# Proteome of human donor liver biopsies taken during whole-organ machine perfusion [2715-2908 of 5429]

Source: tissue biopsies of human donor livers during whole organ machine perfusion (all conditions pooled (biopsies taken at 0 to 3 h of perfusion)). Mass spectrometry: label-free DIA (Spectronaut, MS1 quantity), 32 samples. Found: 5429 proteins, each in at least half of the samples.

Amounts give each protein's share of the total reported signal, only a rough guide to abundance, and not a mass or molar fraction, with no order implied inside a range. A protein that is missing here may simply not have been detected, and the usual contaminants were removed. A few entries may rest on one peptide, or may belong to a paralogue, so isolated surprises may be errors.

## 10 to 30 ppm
gene,accession,name
AASDHPPT,Q9NRN7,L-aminoadipate-semialdehyde dehydrogenase-phosphopantetheinyl transferase
ABRAXAS2,Q15018,BRISC complex subunit Abraxas 2
ACTN2,P35609,Alpha-actinin-2
ADAM10,O14672,Disintegrin and metalloproteinase domain-containing protein 10
ADD1,P35611,Alpha-adducin
ADRM1,Q16186,Proteasomal ubiquitin receptor ADRM1
AGPAT1,Q99943,1-acyl-sn-glycerol-3-phosphate acyltransferase alpha
AGPAT5,Q9NUQ2,1-acyl-sn-glycerol-3-phosphate acyltransferase epsilon
AKT1,P31749,RAC-alpha serine/threonine-protein kinase
ANG,P03950,Angiogenin
ANKRD29,Q8N6D5,Ankyrin repeat domain-containing protein 29
ANO1,Q5XXA6,Anoctamin-1
AP3M1,Q9Y2T2,AP-3 complex subunit mu-1
ATE1,O95260,Arginyl-tRNA--protein transferase 1
ATXN10,Q9UBB4,Ataxin-10
BAG2,O95816,BAG family molecular chaperone regulator 2
BCLAF1,Q9NYF8,Bcl-2-associated transcription factor 1
BLMH,Q13867,Bleomycin hydrolase
C4BPB,P20851,C4b-binding protein beta chain
C6,P13671,Complement component C6
C8G,P07360,Complement component C8 gamma chain
CCAR1,Q8IX12,Cell division cycle and apoptosis regulator protein 1
CCDC40,Q4G0X9,Coiled-coil domain-containing protein 40
CD46,P15529,Membrane cofactor protein
CD82,P27701,CD82 antigen
CDV3,Q9UKY7,Protein CDV3 homolog
CFAP54,Q96N23,Cilia- and flagella-associated protein 54
CFHR3,Q02985,Complement factor H-related protein 3
CHID1,Q9BWS9,Chitinase domain-containing protein 1
CHMP6,Q96FZ7,Charged multivesicular body protein 6
CLIC2,O15247,Chloride intracellular channel protein 2
COL4A2,P08572,Collagen alpha-2(IV) chain
CSNK1A1,P48729,Casein kinase I isoform alpha
CSNK1E,P49674,Casein kinase I isoform epsilon
CTPS1,P17812,CTP synthase 1
CYB5R2,Q6BCY4,NADH-cytochrome b5 reductase 2
DCAKD,Q8WVC6,Dephospho-CoA kinase domain-containing protein
DDO,Q99489,D-aspartate oxidase
DDRGK1,Q96HY6,DDRGK domain-containing protein 1
DHRSX,Q8N5I4,Polyprenol dehydrogenase
DNAJA3,Q96EY1,"DnaJ homolog subfamily A member 3, mitochondrial"
DNAJC13,O75165,DnaJ homolog subfamily C member 13
DPP7,Q9UHL4,Dipeptidyl peptidase 2
DUSP23,Q9BVJ7,Dual specificity protein phosphatase 23
EMC6,Q9BV81,ER membrane protein complex subunit 6
EMD,P50402,Emerin
EML1,O00423,Echinoderm microtubule-associated protein-like 1
ERI3,O43414,ERI1 exoribonuclease 3
FAM107B,Q9H098,Protein FAM107B
FDX1,P10109,"Adrenodoxin, mitochondrial"
FMR1NB,Q8N0W7,FMR1 neighbor protein
FNDC3B,Q53EP0,Fibronectin type III domain-containing protein 3B
FOLR2,P14207,Folate receptor beta
FUBP1,Q96AE4,Far upstream element-binding protein 1
GBA3,Q9H227,Cytosolic beta-glucosidase
GJB1,P08034,Gap junction beta-1 protein
GLIPR2,Q9H4G4,Golgi-associated plant pathogenesis-related protein 1
GLYR1,Q49A26,Cytokine-like nuclear factor N-PAC
GNPAT,O15228,Dihydroxyacetone phosphate acyltransferase
GOLGA1,Q92805,Golgin subfamily A member 1
GOLGA4,Q13439,Golgin subfamily A member 4
H1-2,P16403,Histone H1.2
HBG1/HBG2,P69891,Hemoglobin subunit gamma-1
HCLS1,P14317,Hematopoietic lineage cell-specific protein
HKDC1,Q2TB90,Hexokinase HKDC1
HLA-DPA1,P20036,"HLA class II histocompatibility antigen, DP alpha 1 chain"
HMGB3,O15347,High mobility group protein B3
IFI16,Q16666,Gamma-interferon-inducible protein 16
IFIH1,Q9BYX4,Interferon-induced helicase C domain-containing protein 1
IFT25,Q9Y547,Intraflagellar transport protein 25 homolog
IL1RN,P18510,Interleukin-1 receptor antagonist protein
INKA2,Q9NTI7,PAK4-inhibitor INKA2
INPP5K,Q9BT40,Inositol polyphosphate 5-phosphatase K
ITPR3,Q14573,"Inositol 1,4,5-trisphosphate-gated calcium channel ITPR3"
ITSN1,Q15811,Intersectin-1
KIAA2013,Q8IYS2,Uncharacterized protein KIAA2013
KRTCAP2,Q8N6L1,Dolichyl-diphosphooligosaccharide--protein glycosyltransferase subunit KCP2
LARP1,Q6PKG0,La-related protein 1
LDAH,Q9H6V9,Lipid droplet-associated hydrolase
LIMS1,P48059,LIM and senescent cell antigen-like-containing domain protein 1
LPA,P08519,Apolipoprotein(a)
MAN1A2,O60476,"Mannosyl-oligosaccharide 1,2-alpha-mannosidase IB"
MAP2K3,P46734,Dual specificity mitogen-activated protein kinase kinase 3
MAPRE2,Q15555,Microtubule-associated protein RP/EB family member 2
MASP2,O00187,Mannan-binding lectin serine protease 2
MGAT2,Q10469,"Alpha-1,6-mannosyl-glycoprotein 2-beta-N-acetylglucosaminyltransferase"
MRPL49,Q13405,Large ribosomal subunit protein mL49
MRPS7,Q9Y2R9,Small ribosomal subunit protein uS7m
MT-CO3,P00414,Cytochrome c oxidase subunit 3
MTOR,P42345,Serine/threonine-protein kinase mTOR
NAPG,Q99747,Gamma-soluble NSF attachment protein
NCEH1,Q6PIU2,Neutral cholesterol ester hydrolase 1
NCKAP1,Q9Y2A7,Nck-associated protein 1
NEK9,Q8TD19,Serine/threonine-protein kinase Nek9
NHP2,Q9NX24,H/ACA ribonucleoprotein complex subunit 2
NIBAN2,Q96TA1,Protein Niban 2
NT5C,Q8TCD5,"5'(3')-deoxyribonucleotidase, cytosolic type"
NUBP1,P53384,Cytosolic Fe-S cluster assembly factor NUBP1
NUCKS1,Q9H1E3,Nuclear ubiquitous casein and cyclin-dependent kinase substrate 1
NUDCD2,Q8WVJ2,NudC domain-containing protein 2
NUDT19,A8MXV4,Acyl-coenzyme A diphosphatase NUDT19
NUDT6,P53370,Nucleoside diphosphate-linked moiety X motif 6
NUMA1,Q14980,Nuclear mitotic apparatus protein 1
OBSL1,O75147,Obscurin-like protein 1
OGN,P20774,Mimecan
OPA3,Q9H6K4,Optic atrophy 3 protein
OTOF,Q9HC10,Otoferlin
PAFAH1B2,P68402,Platelet-activating factor acetylhydrolase IB subunit alpha2
PAFAH2,Q99487,"Platelet-activating factor acetylhydrolase 2, cytoplasmic"
PATL1,Q86TB9,Protein PAT1 homolog 1
PAXX,Q9BUH6,Protein PAXX
PCBD1,P61457,Pterin-4-alpha-carbinolamine dehydratase
PDGFRA,P16234,Platelet-derived growth factor receptor alpha
PEF1,Q9UBV8,Peflin
PEX14,O75381,Peroxisomal membrane protein PEX14
PFKFB1,P16118,"6-phosphofructo-2-kinase/fructose-2,6-bisphosphatase 1"
PGP,A6NDG6,Glycerol-3-phosphate phosphatase
PIP4K2C,Q8TBX8,Phosphatidylinositol 5-phosphate 4-kinase type-2 gamma
PLAA,Q9Y263,Phospholipase A-2-activating protein
PLXNB2,O15031,Plexin-B2
PNPT1,Q8TCS8,"Polyribonucleotide nucleotidyltransferase 1, mitochondrial"
POGLUT3,Q7Z4H8,Protein O-glucosyltransferase 3
PPP2R5C,Q13362,Serine/threonine-protein phosphatase 2A 56 kDa regulatory subunit gamma isoform
PRKAB1,Q9Y478,5'-AMP-activated protein kinase subunit beta-1
PRKCB,P05771,Protein kinase C beta type
PSMB10,P40306,Proteasome subunit beta type-10
PUS1,Q9Y606,Pseudouridylate synthase 1 homolog
PZP,P20742,Pregnancy zone protein
RAB3GAP2,Q9H2M9,Rab3 GTPase-activating protein non-catalytic subunit
RAB9A,P51151,Ras-related protein Rab-9A
RAP1GDS1,P52306,Rap1 GTPase-GDP dissociation stimulator 1
RAP2C,Q9Y3L5,Ras-related protein Rap-2c
RASIP1,Q5U651,Ras-interacting protein 1
RBM25,P49756,RNA-binding protein 25
RCC1L,Q96I51,RCC1-like G exchanging factor-like protein
RELA,Q04206,Transcription factor p65
RIPK1,Q13546,Receptor-interacting serine/threonine-protein kinase 1
RNASE2,P10153,Non-secretory ribonuclease
RPS4Y1,P22090,"Small ribosomal subunit protein eS4, Y isoform 1"
RRAGC,Q9HB90,Ras-related GTP-binding protein C
SCAP,Q12770,Sterol regulatory element-binding protein cleavage-activating protein
SDF2,Q99470,Stromal cell-derived factor 2
SDF4,Q9BRK5,45 kDa calcium-binding protein
SEC16B,Q96JE7,Protein transport protein Sec16B
SEC22A,Q96IW7,Vesicle-trafficking protein SEC22a
SEH1L,Q96EE3,Nucleoporin SEH1
SEPHS1,P49903,"Selenide, water dikinase 1"
SEPTIN8,Q92599,Septin-8
SERPINF1,P36955,Pigment epithelium-derived factor
SH3GLB2,Q9NR46,Endophilin-B2
SKIC2,Q15477,Superkiller complex protein 2
SLC19A3,Q9BZV2,Thiamine transporter 2
SLC1A4,P43007,Neutral amino acid transporter A
SLC22A3,O75751,Solute carrier family 22 member 3
SMC1A,Q14683,Structural maintenance of chromosomes protein 1A
SMU1,Q2TAY7,WD40 repeat-containing protein SMU1
SNRNP40,Q96DI7,U5 small nuclear ribonucleoprotein 40 kDa protein
SNRPB2,P08579,U2 small nuclear ribonucleoprotein B''
SORBS3,O60504,Vinexin
SRD5A2,P31213,3-oxo-5-alpha-steroid 4-dehydrogenase 2
SRSF11,Q05519,Serine/arginine-rich splicing factor 11
STAG2,Q8N3U4,Cohesin subunit SA-2
STAT2,P52630,Signal transducer and activator of transcription 2
STX4,Q12846,Syntaxin-4
STXBP2,Q15833,Syntaxin-binding protein 2
SURF1,Q15526,Surfeit locus protein 1
TAPBPL,Q9BX59,Tapasin-related protein
TARDBP,Q13148,TAR DNA-binding protein 43
TBC1D22A,Q8WUA7,TBC1 domain family member 22A
TES,Q9UGI8,Testin
TEX264,Q9Y6I9,Testis-expressed protein 264
TMEM254,Q8TBM7,Transmembrane protein 254
TMEM63B,Q5T3F8,Mechanosensitive cation channel TMEM63B
TMOD1,P28289,Tropomodulin-1
TMX4,Q9H1E5,Thioredoxin-related transmembrane protein 4
TNXB,P22105,Tenascin-X
TP53BP1,Q12888,TP53-binding protein 1
TTPAL,Q9BTX7,Alpha-tocopherol transfer protein-like
TUBB6,Q9BUF5,Tubulin beta-6 chain
UBA7,P41226,Ubiquitin-like modifier-activating enzyme 7
UBE4A,Q14139,Ubiquitin conjugation factor E4 A
UBXN1,Q04323,UBX domain-containing protein 1
UCHL3,P15374,Ubiquitin carboxyl-terminal hydrolase isozyme L3
UNG,P13051,Uracil-DNA glycosylase
USP10,Q14694,Ubiquitin carboxyl-terminal hydrolase 10
UTP25,Q68CQ4,U3 small nucleolar RNA-associated protein 25 homolog
VIL1,P09327,Villin-1
VPS13A,Q96RL7,Intermembrane lipid transfer protein VPS13A
VPS28,Q9UK41,Vacuolar protein sorting-associated protein 28 homolog
WASF2,Q9Y6W5,Actin-binding protein WASF2
XPO7,Q9UIA9,Exportin-7
YARS2,Q9Y2Z4,"Tyrosine--tRNA ligase, mitochondrial"
ZDHHC5,Q9C0B5,Palmitoyltransferase ZDHHC5
ZYX,Q15942,Zyxin